**Mus musculus Kif12 (Kinesin-like protein KIF12) [Q9D2Z8]**

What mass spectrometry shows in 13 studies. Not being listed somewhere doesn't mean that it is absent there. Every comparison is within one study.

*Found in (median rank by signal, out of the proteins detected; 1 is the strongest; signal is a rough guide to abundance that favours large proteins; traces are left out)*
pancreatic islets  #3000 of 5900 (1 study)
kidney tubules  #3400 of 6100 (2 studies)
stomach  #4100 of 7700 (1 study)
kidney  #4300 of 7700 (6 studies, 2300 to 5500)
MIN6 cells  #5200 of 8300 (1 study)
pancreatic cancer cells  #4800 of 7100 (1 study)
liver  #7200 of 11000 (1 study)

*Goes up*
4 weeks vs 1 week of age — kidney of C57BL/6J mice — 1.6-fold (n=10)

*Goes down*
sepsis-associated acute kidney injury vs sepsis without kidney injury, both 24 h after LPS — kidney of adult male C57BL/6 mice — 1.6-fold (n=6)

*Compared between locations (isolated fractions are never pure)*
kidney vs brain — Mus musculus — 3.1-fold higher (n=2)
kidney vs liver, ZT10 — Mus musculus nuclear extract — quantified only in Kidney ZT10 (n=3)